Outer mitochondrial transmembrane helix translocase (Atad1), Rattus norvegicus

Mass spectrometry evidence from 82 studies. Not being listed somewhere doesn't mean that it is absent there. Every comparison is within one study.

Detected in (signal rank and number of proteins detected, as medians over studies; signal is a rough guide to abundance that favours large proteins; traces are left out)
left atrium; no. 510 of 5600 (1 study)
left ventricle; no. 510 of 5400 (1 study)
right atrium; no. 550 of 5700 (1 study)
INS-1 cells; no. 560 of 5000 (1 study)
cultured neuronal cells; no. 690 of 6300 (1 study)
right ventricle; no. 580 of 3200 (2 studies, 520 to 630)
atrial cardiomyocytes; no. 800 of 4400 (1 study)
heart left ventricle; no. 800 of 3300 (4 studies, 570 to 910)
INS-1E cells; no. 1200 of 6300 (2 studies, 880 to 1400)
trigeminal ganglion; no. 1100 of 4800 (1 study)
muscle; no. 610 of 1400 (1 study)
heart; no. 740 of 2100 (12 studies, middle half 570 to 890)
INS-1 832/13 cells; no. 920 of 3200 (1 study)
heart ventricle; no. 760 of 2100 (1 study)
cardiomyocytes; no. 1100 of 4000 (3 studies, 800 to 1500)
primitive heart tube; no. 1500 of 7100 (1 study)
heart primordium; no. 1600 of 7200 (1 study)
cerebellar white matter; no. 1400 of 4900 (1 study)
cortical neurons; no. 1200 of 3300 (2 studies, 1000 to 1300)
cerebellum molecular layer; no. 1500 of 5100 (1 study)
spinal cord; no. 1600 of 5500 (4 studies, 1100 to 3000)
medial amygdala; no. 1400 of 4500 (1 study)
brain; no. 1200 of 3200 (7 studies, 470 to 2500)
kidney tubules; no. 1700 of 5900 (1 study)
skeletal muscle; no. 1200 of 2600 (2 studies, 800 to 1500)
testis; no. 1300 of 3000 (4 studies, 970 to 1900)
kidney; no. 1600 of 4000 (6 studies, 1100 to 2300)
liver; no. 1500 of 3500 (10 studies, middle half 1400 to 1800)
biotube graft; no. 1000 of 1600 (1 study)
hippocampus; no. 1800 of 4800 (7 studies, 1500 to 2300)
astrocytes; no. 1600 of 3700 (1 study)
neocortex; no. 1500 of 3300 (1 study)
neurointermediate lobe of pituitary; no. 2300 of 7400 (2 studies, 2100 to 2400)
medial prefrontal cortex; no. 1800 of 4500 (1 study)
prostate; no. 1700 of 3900 (1 study)
frontal cortex; no. 2100 of 5800 (2 studies, 1800 to 2400)
cardiomyocyte-neuron co-culture; no. 1400 of 2500 (1 study)
lateral septum; no. 1700 of 3800 (1 study)
spermatocytes; no. 1900 of 4300 (1 study)
nucleus accumbens; no. 2300 of 5900 (2 studies, 1800 to 2700)
Sertoli cells; no. 2000 of 4400 (1 study)
RCS cells; no. 1800 of 3400 (1 study)
spleen; no. 1600 of 2600 (1 study)
bone marrow mesenchymal stromal cells; no. 2600 of 7300 (1 study)
spermatids; no. 2000 of 4200 (1 study)
NR8383 cells; no. 2500 of 6000 (1 study)
glomerulus; no. 2500 of 6200 (1 study)
R28 cells; no. 2100 of 4200 (1 study)
oligodendrocyte precursor cells; no. 1900 of 3400 (1 study)
lung; no. 2600 of 5100 (3 studies, 1500 to 3300)
PC12 cells; no. 2300 of 3600 (1 study)
cerebral cortex; no. 2700 of 3900 (1 study)

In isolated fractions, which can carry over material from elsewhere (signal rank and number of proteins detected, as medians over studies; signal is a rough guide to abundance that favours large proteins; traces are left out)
INS-1E cells, nucleus; no. 200 of 9300 (1 study)
INS-1E cells, membranes; no. 770 of 9300 (1 study)
right ventricle, mitochondria; no. 430 of 2500 (1 study)
hippocampus, synaptosomes; no. 620 of 2100 (1 study)
L6 myoblasts, membranes; no. 1400 of 6200 (1 study)
frontal cortex, synaptosomes; no. 1700 of 6700 (1 study)

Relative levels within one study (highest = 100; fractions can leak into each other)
heart 100, brain 70, skeletal muscle 65, testis 60, down to spleen 17
skeletal muscle 100, kidney 93, testis 79, lung 49
fractions of INS-1E cells: nucleus 100, membranes 14, whole 11, cytoplasm 1

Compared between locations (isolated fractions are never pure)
Rattus norvegicus; brain vs liver: 2.1× higher (n=3)
Rattus norvegicus INS-1E cells; cytoplasm vs total lysate: 15× lower (n=3)
Rattus norvegicus INS-1E cells; nucleus vs total lysate: 8.3× higher (n=3)
Rattus norvegicus; kidney vs lung: 2.8× higher (n=8, technical repeats)
Rattus norvegicus; tubules vs glomeruli, after ex vivo perifusion: 2.6× higher (n=3)
Rattus norvegicus; liver vs brain: 2.7× lower (n=8, technical repeats)
Rattus norvegicus; lung vs kidney: 2.1× lower (n=4)
Rattus norvegicus; skeletal muscle vs liver, both fresh frozen: 3.1× higher (n=4)